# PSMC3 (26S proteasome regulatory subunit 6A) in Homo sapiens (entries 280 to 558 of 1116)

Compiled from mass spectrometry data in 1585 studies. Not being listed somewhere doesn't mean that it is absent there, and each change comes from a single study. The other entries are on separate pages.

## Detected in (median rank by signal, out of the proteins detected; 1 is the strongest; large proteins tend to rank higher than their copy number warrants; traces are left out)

- Ishikawa cells | no. 520 of 5400 (2 studies, 330 to 700)
- kidney endothelial cells | no. 650 of 8500 (1 study)
- mesangial cells | no. 580 of 6800 (1 study)
- HCCLM3 cells | no. 540 of 5800 (1 study)
- Huh7 cells | no. 570 of 6500 (14 studies, middle half 490 to 760)
- Expi293F cells | no. 410 of 3400 (1 study)
- enteroids | no. 560 of 6300 (1 study)
- reticulocytes | no. 240 of 1200 (1 study)
- medulloblastoma | no. 630 of 7700 (2 studies, 380 to 880)
- SNU-475 cells | no. 230 of 1000 (1 study)
- blood outgrowth endothelial cells | no. 660 of 8300 (1 study)
- cardiac endothelial cells | no. 660 of 8400 (1 study)
- iPSC-derived cardiomyocytes | no. 490 of 4600 (8 studies, middle half 440 to 540)
- H4 neuroglioma cells | no. 420 of 3500 (1 study)
- oocytes | no. 320 of 1900 (1 study)
- Huh1 cells | no. 560 of 5900 (2 studies, 440 to 670)
- HL-60 cells | no. 490 of 4600 (6 studies, 220 to 1700)
- KM12 cells | no. 540 of 5500 (2 studies, 350 to 730)
- lentoid bodies | no. 680 of 8700 (1 study)
- SK-MEL-28 cells | no. 610 of 7000 (2 studies, 490 to 730)
- HGEK-16 gingival keratinocytes (Homo sapiens with Aggregatibacter aphrophilus with Aggregatibacter actinomycetemcomitans) | no. 420 of 3300 (1 study)
- B-ALL cells | no. 310 of 1800 (1 study)
- SK-OV-3 cells | no. 430 of 3400 (6 studies, 71 to 790)
- HT-1080 cells | no. 520 of 5000 (5 studies, 330 to 750)
- LUHMES cells | no. 510 of 4700 (2 studies, 360 to 650)
- neural progenitor cells | no. 460 of 4000 (6 studies, 180 to 610)
- UPMD2 cells | no. 420 of 3200 (1 study)
- HMC3 cells | no. 660 of 8100 (2 studies, 660 to 670)
- DKFZ-BT66 cells | no. 560 of 5700 (1 study)
- neural stem cell spheroids | no. 380 of 2600 (1 study)
- pancreatic neuroendocrine neoplasm | no. 620 of 7000 (1 study)
- SQ20B cells | no. 420 of 3200 (1 study)
- lymphoblastoid cells | no. 450 of 3600 (2 studies, 340 to 550)
- HT-29 cells | no. 630 of 7100 (6 studies, 340 to 1900)
- internal thoracic artery endothelial cells | no. 410 of 3000 (1 study)
- NCI-H1975 cells | no. 550 of 5500 (2 studies, 480 to 620)
- HK-2 cells | no. 500 of 4600 (2 studies, 250 to 760)
- DLD-1 cells | no. 460 of 3800 (9 studies, middle half 370 to 540)
- MM.1S cells | no. 560 of 5600 (8 studies, middle half 450 to 620)
- GAMG cells | no. 620 of 7000 (2 studies, 450 to 790)
- BT-20 cells | no. 580 of 6000 (2 studies, 370 to 790)
- KM12C cells | no. 620 of 6800 (1 study)
- HCC1937 cells | no. 480 of 4100 (1 study)
- WI-38 cells | no. 380 of 2500 (1 study)
- NB4 cells | no. 530 of 4900 (2 studies, 430 to 630)
- aortic endothelial cells | no. 590 of 6100 (2 studies, 580 to 600)
- HBEC3-KT cells | no. 510 of 4600 (1 study)
- liver endothelial cells | no. 690 of 8400 (1 study)
- bone marrow mesenchymal stem cells | no. 480 of 4000 (3 studies, 300 to 690)
- OCI cells | no. 400 of 2900 (1 study)
- LS174T cells | no. 520 of 4700 (2 studies, 500 to 540)
- HEK293 cells | no. 540 of 5200 (53 studies, middle half 450 to 660)
- iPSC-derived midbrain dopaminergic neurons | no. 620 of 6800 (2 studies, 610 to 640)
- U-87 MG cells | no. 650 of 7400 (3 studies, 220 to 660)
- synovial membrane | no. 630 of 7000 (1 study)
- granulosa cells | no. 480 of 4000 (4 studies, 340 to 610)
- stem cell-derived cardiomyocyte aggregates | no. 480 of 4000 (1 study)
- KM12SM cells | no. 620 of 6700 (1 study)
- SK-N-BE(2) cells (Homo sapiens with Human alphaherpesvirus 3) | no. 570 of 5600 (1 study)
- bone marrow stromal stem cells | no. 460 of 3700 (1 study)
- AML cells | no. 580 of 5800 (4 studies, 100 to 980)
- intervertebral disc | no. 280 of 1400 (1 study)
- 92-1 cells | no. 420 of 2900 (1 study)
- CD34+ hematopoietic stem/progenitor cells | no. 640 of 7000 (1 study)
- lung adenocarcinoma cells | no. 650 of 7100 (2 studies, 180 to 1100)
- OE19 cells | no. 440 of 3200 (1 study)
- brain microvascular endothelial cells | no. 540 of 4900 (5 studies, 490 to 610)
- PLB-985 cells | no. 600 of 5900 (1 study)
- HCT116 cells | no. 550 of 5100 (34 studies, middle half 410 to 690)
- MCF7-TR cells | no. 440 of 3100 (1 study)
- NIH:OVCAR-3 cells | no. 550 of 4900 (1 study)
- Tig120 fibroblasts | no. 460 of 3500 (1 study)
- THP-1 cells (Homo sapiens with Semliki Forest virus) | no. 550 of 4900 (1 study)
- KM12L4a cells | no. 590 of 5600 (1 study)
- blood | no. 240 of 950 (3 studies, 220 to 390)
- BT40 cells | no. 530 of 4600 (1 study)
- kidney tubulointerstitium | no. 650 of 6800 (1 study)
- CD4+ T cells | no. 570 of 5200 (4 studies, 300 to 1700)
- UPMM2 cells | no. 430 of 3000 (1 study)
- umbilical vein endothelial cells | no. 510 of 4100 (6 studies, 390 to 830)
- NT2-D1 cells | no. 550 of 4800 (1 study)
- AGS cells | no. 580 of 5300 (3 studies, 540 to 650)
- mesenchymal stem cells | no. 560 of 4800 (4 studies, 290 to 760)
- OCI-AML2 cells | no. 580 of 5200 (2 studies, 510 to 660)
- keratinocytes | no. 520 of 4100 (6 studies, 200 to 630)
- HGEK-16 gingival keratinocytes (Homo sapiens with Aggregatibacter actinomycetemcomitans) | no. 460 of 3300 (1 study)
- liver microtissues | no. 290 of 1300 (1 study)
- MV4-11 cells | no. 640 of 6300 (6 studies, 380 to 940)
- 22Rv1 cells | no. 580 of 5100 (9 studies, middle half 440 to 630)
- K029A cells | no. 660 of 6600 (1 study)
- telencephalic organoids | no. 630 of 5900 (1 study)
- PC-3 and PC-3M cells | no. 420 of 2600 (1 study)
- Mono-Mac-6 cells | no. 630 of 6000 (1 study)
- CFPAC-1 cells | no. 380 of 2200 (2 studies, 360 to 410)
- red blood cells | no. 190 of 550 (7 studies, 84 to 220)
- HGEK-16 gingival keratinocytes (Homo sapiens with Aggregatibacter aphrophilus) | no. 470 of 3300 (1 study)
- aortic smooth muscle cells | no. 600 of 5300 (1 study)
- induced hepatocytes | no. 630 of 5900 (1 study)
- cerebral thrombus | no. 190 of 530 (1 study)
- triple-negative breast cancer cells | no. 390 of 2300 (1 study)
- H292 cells | no. 340 of 1700 (1 study)
- WM-266-4 cells | no. 410 of 2500 (1 study)
- HPAF-II cells | no. 430 of 2700 (3 studies, 410 to 580)
- thymus | no. 460 of 3100 (1 study)
- SW48 cells | no. 480 of 3400 (1 study)
- adipocytes | no. 510 of 3700 (2 studies)
- HPNE cells | no. 590 of 4900 (1 study)
- liver sinusoidal endothelial cells | no. 690 of 6800 (1 study)
- RKO cells | no. 610 of 5200 (9 studies, middle half 490 to 670)
- endothelial cells | no. 430 of 2700 (2 studies, 290 to 580)
- THP-1 cells (Homo sapiens with Mycobacterium marinum) | no. 460 of 3100 (1 study)
- MOLM-13 cells | no. 590 of 4800 (4 studies, 430 to 990)
- THP-1 cells | no. 560 of 4400 (20 studies, middle half 490 to 710)
- BxPC-3 cells | no. 490 of 3300 (3 studies, 450 to 490)
- A2780 cells | no. 660 of 6100 (4 studies, 57 to 730)
- OCI-AML5 cells | no. 650 of 5900 (1 study)
- A549-ACE2 cells (Homo sapiens with Severe acute respiratory syndrome-related coronavirus) | no. 640 of 5700 (1 study)
- PNT1A cells | no. 620 of 5300 (1 study)
- dermal fibroblasts | no. 620 of 5300 (10 studies, middle half 540 to 760)
- N/TERT keratinocytes | no. 580 of 4700 (1 study)
- hCMEC/D3 cells | no. 640 of 5500 (2 studies, 580 to 690)
- JeKo-1 cells | no. 640 of 5500 (1 study)
- SaOS-2 cells | no. 720 of 7000 (1 study)
- gingival fibroblasts (Homo sapiens with Human alphaherpesvirus 1) | no. 620 of 5200 (1 study)
- iPSC-derived dopaminergic neurons | no. 810 of 8800 (1 study)
- NCI-H2030 cells | no. 650 of 5600 (2 studies, 470 to 830)
- HEL92.1.7 cells | no. 660 of 5800 (1 study)
- HFF-1 cells | no. 590 of 4700 (4 studies, 440 to 830)
- SEM cells | no. 780 of 8100 (1 study)
- Jurkat cells | no. 650 of 5600 (19 studies, middle half 370 to 770)
- UPMM3 cells | no. 490 of 3200 (1 study)
- SIG-M5 cells | no. 660 of 5800 (1 study)
- UT-7 cells | no. 670 of 5900 (1 study)
- bronchial epithelial cells (Homo sapiens with Severe acute respiratory syndrome-related coronavirus) | no. 640 of 5400 (1 study)
- vertebra | no. 660 of 5700 (1 study)
- brain organoids (Homo sapiens with Oropouche virus) | no. 630 of 5200 (1 study)
- fibroblasts | no. 660 of 5700 (6 studies, 200 to 840)
- pancreatic cancer cells | no. 690 of 6300 (3 studies, 600 to 900)
- HGEK-16 gingival keratinocytes | no. 490 of 3100 (1 study)
- WPMY-1 cells | no. 490 of 3100 (1 study)
- colorectal cancer organoids | no. 690 of 6200 (3 studies, 260 to 870)
- Huh-7 Lunet cells | no. 460 of 2700 (1 study)
- iPSC-derived cortical neurons | no. 650 of 5500 (2 studies, 330 to 970)
- MDA-MB-436 cells | no. 360 of 1600 (1 study)
- SUIT-2 cells | no. 420 of 2300 (2 studies, 370 to 470)
- LNCaP cells | no. 620 of 5000 (8 studies, middle half 530 to 690)
- MM6 cells | no. 680 of 5900 (1 study)
- lung tumor | no. 610 of 4700 (5 studies, 430 to 780)
- HFE cells | no. 360 of 1700 (1 study)
- glioblastoma cells | no. 530 of 3600 (7 studies, 330 to 820)
- 2102Ep cells | no. 500 of 3200 (1 study)
- T cells | no. 540 of 3700 (7 studies, 240 to 1000)
- EOL-1 cells | no. 680 of 5900 (1 study)
- skin fibroblasts | no. 560 of 3900 (10 studies, middle half 440 to 600)
- patient-derived glioblastoma cells | no. 570 of 4100 (1 study)
- HSC-6 cells | no. 520 of 3200 (1 study)
- U251 cells | no. 670 of 5400 (3 studies, 600 to 770)
- SK-N-BE(2) cells | no. 730 of 6600 (2 studies, 590 to 880)
- A-498 cells | no. 660 of 5300 (2 studies, 550 to 780)
- right atrium | no. 660 of 5200 (2 studies, 620 to 700)
- pluripotent stem cell-derived neurons | no. 580 of 4100 (1 study)
- D283 Med cells | no. 890 of 9600 (1 study)
- ovarian tumor | no. 780 of 7300 (3 studies, 740 to 970)
- ACH-3P cells | no. 460 of 2600 (1 study)
- sperm | no. 460 of 2600 (9 studies, middle half 300 to 480)
- ChiPS4 cells | no. 570 of 3900 (1 study)
- bronchial epithelial cells (Homo sapiens with Severe acute respiratory syndrome coronavirus 2) | no. 670 of 5400 (1 study)
- iPSC-derived macrophages | no. 610 of 4500 (4 studies, 260 to 780)
- OE33 cells | no. 620 of 4600 (2 studies, 430 to 810)
- LNCaP-abl cells | no. 400 of 1900 (1 study)
- MO3.13 cells | no. 400 of 1800 (4 studies, 42 to 900)
- skin tumor | no. 740 of 6500 (1 study)
- NCI-H23 cells | no. 680 of 5400 (2 studies, 450 to 920)
- SD-1 cells | no. 700 of 5700 (1 study)
- cortical neurons | no. 430 of 2200 (1 study)
- mature monocyte-derived dendritic cells | no. 570 of 3800 (1 study)
- skin-derived mast cells | no. 600 of 4100 (1 study)
- HPAC cells | no. 460 of 2400 (3 studies, 230 to 470)
- bone marrow mesenchymal stromal cells | no. 650 of 4800 (2 studies, 590 to 710)
- LOUCY cells | no. 570 of 3600 (1 study)
- HLE-B3 cells | no. 640 of 4600 (1 study)
- cardiac fibroblasts | no. 530 of 3200 (2 studies, 520 to 550)
- PL45 cells | no. 470 of 2500 (1 study)
- left atrium | no. 680 of 5300 (1 study)
- H460 cells | no. 650 of 4800 (2 studies, 560 to 740)
- SCC-25 cells | no. 540 of 3300 (1 study)
- anterior lens capsule | no. 700 of 5500 (1 study)
- THP-1 macrophages | no. 540 of 3200 (11 studies, middle half 470 to 600)
- MKN cells | no. 450 of 2200 (1 study)
- JHOC-5 cells | no. 790 of 6900 (2 studies, 730 to 850)
- KARPAS-45 cells | no. 560 of 3400 (1 study)
- T24 cells | no. 630 of 4400 (4 studies, 260 to 670)
- N/TERT-1 keratinocytes | no. 800 of 6900 (1 study)
- myoblasts | no. 500 of 2700 (2 studies, 430 to 560)
- HMEC-1 cells | no. 560 of 3300 (1 study)
- HSMM-C3 cells | no. 620 of 4100 (1 study)
- liver metastasis | no. 810 of 7000 (1 study)
- H1792 cells | no. 520 of 2900 (1 study)
- Capan-2 cells | no. 470 of 2400 (3 studies, 450 to 630)
- BEAS-2B cells | no. 700 of 5100 (2 studies, 600 to 800)
- olfactory neuroepithelial cells | no. 530 of 2900 (1 study)
- mural thrombus | no. 400 of 1700 (1 study)
- gingival crevicular fluid (Homo sapiens with microbial community) | no. 480 of 2500 (1 study)
- macrophages | no. 590 of 3600 (2 studies, 360 to 820)
- H226 cells | no. 550 of 3100 (1 study)
- memory T cells | no. 720 of 5500 (1 study)
- valve interstitial cells | no. 850 of 7600 (1 study)
- liver spheroids | no. 590 of 3700 (2 studies, 540 to 650)
- RS4;11 cells | no. 750 of 5800 (1 study)
- CaOV3 cells | no. 700 of 5000 (1 study)
- breast tumor | no. 600 of 3700 (8 studies, middle half 540 to 680)
- SCC61 cells | no. 570 of 3300 (1 study)
- germinal vesicle oocytes | no. 760 of 6000 (1 study)
- type 1 skeletal muscle fibers | no. 430 of 1900 (1 study)
- intestinal organoid monolayers (Homo sapiens with microbial community) | no. 790 of 6300 (1 study)
- BE(2)-C cells | no. 730 of 5400 (2 studies, 630 to 840)
- JSQ-3 cells | no. 570 of 3300 (1 study)
- chorionic villi | no. 390 of 1500 (1 study)
- skeletal muscle myotubes | no. 580 of 3400 (2 studies, 320 to 840)
- SK-BR-3 cells | no. 740 of 5600 (3 studies, 740 to 980)
- myoblasts (Homo sapiens with Zika virus) | no. 570 of 3300 (1 study)
- CCRF-CEM cells | no. 600 of 3600 (1 study)
- T-ALL cells | no. 690 of 4800 (2 studies, 310 to 1100)
- NBL-S cells | no. 620 of 3900 (1 study)
- dental pulp stem cells | no. 660 of 4400 (1 study)
- medulloblastoma tumor | no. 910 of 8300 (1 study)
- Burkitt lymphoma tumor | no. 700 of 4900 (1 study)
- type 2 skeletal muscle fibers | no. 440 of 1900 (1 study)
- SK-HEP-1 cells | no. 610 of 3600 (1 study)
- esophagus | no. 590 of 3400 (5 studies, 350 to 940)
- RMG-1 cells | no. 510 of 2500 (1 study)
- MelJuSo cells | no. 720 of 5000 (2 studies)
- monocyte-derived mature dendritic cells | no. 630 of 3900 (1 study)
- glomeruli | no. 630 of 3800 (2 studies, 460 to 800)
- BT12 cells | no. 500 of 2400 (1 study)
- HEK293T cells (Homo sapiens with Human immunodeficiency virus 1) | no. 290 of 800 (1 study)
- SKM-1 cells | no. 790 of 6000 (1 study)
- left ventricle | no. 730 of 5000 (5 studies, 260 to 880)
- SK-N-SH cells (Homo sapiens with West Nile virus) | no. 580 of 3200 (1 study)
- stem cell-derived islets | no. 700 of 4700 (1 study)
- LN-18 cells | no. 490 of 2300 (1 study)
- cytotrophoblast progenitor cells | no. 560 of 2900 (1 study)
- conventional CD4+ T cells | no. 560 of 3000 (1 study)
- RPTEC/TERT1 cells | no. 600 of 3300 (2 studies, 560 to 640)
- MCF10A cells | no. 700 of 4500 (10 studies, middle half 520 to 840)
- HaCaT cells | no. 500 of 2300 (10 studies, middle half 440 to 590)
- mature monocyte-derived dendritic cells (Homo sapiens with human herpesvirus 2) | no. 650 of 3800 (1 study)
- astrocytes | no. 660 of 4000 (3 studies, 500 to 730)
- PEER cells | no. 610 of 3400 (1 study)
- regulatory T cells | no. 580 of 3100 (1 study)
- NUGC cells | no. 500 of 2200 (1 study)
- SF188 cells | no. 550 of 2800 (1 study)
- skull | no. 680 of 4200 (2 studies, 630 to 730)
- oral squamous cell carcinoma | no. 710 of 4600 (1 study)
- HD-MB03 cells | no. 690 of 4300 (2 studies, 680 to 710)
- carotid atherosclerotic plaque | no. 580 of 3000 (2 studies, 390 to 780)
- prostate cancer cells | no. 710 of 4500 (4 studies, 530 to 920)
- head and neck squamous cell carcinoma tumor | no. 1000 of 9200 (1 study)
- LPS141 cells | no. 870 of 6600 (1 study)
- peripheral blood leukemia cells | no. 800 of 5600 (3 studies, 760 to 820)
- HEL cells | no. 790 of 5500 (1 study)
- SK-N-SH cells (Homo sapiens with Japanese encephalitis virus) | no. 600 of 3200 (1 study)
- Mast97 cells | no. 1000 of 8700 (1 study)
- HCC827 cells | no. 720 of 4500 (2 studies, 340 to 1100)
- NCH82 cells | no. 550 of 2600 (1 study)
- embryo | no. 370 of 1200 (1 study)
- premotor cortex | no. 650 of 3700 (1 study)
- bone marrow plasma cells | no. 760 of 4900 (2 studies, 610 to 910)
- activated CD4+ T cells | no. 630 of 3400 (1 study)
- Hs 766T cells | no. 530 of 2400 (2 studies, 480 to 580)
- monocytes | no. 580 of 2900 (4 studies, 420 to 1100)
- NCI-H292 cells | no. 490 of 2000 (1 study)
- iris | no. 570 of 2800 (1 study)
- stratum corneum | no. 640 of 3500 (1 study)
- HPB-ALL cells | no. 620 of 3200 (1 study)
- bronchoalveolar lavage fluid | no. 740 of 4600 (1 study)
- CD3+ T cells | no. 610 of 3100 (1 study)
- skin | no. 610 of 3200 (12 studies, middle half 420 to 650)
- glioblastoma tumor | no. 610 of 3100 (1 study)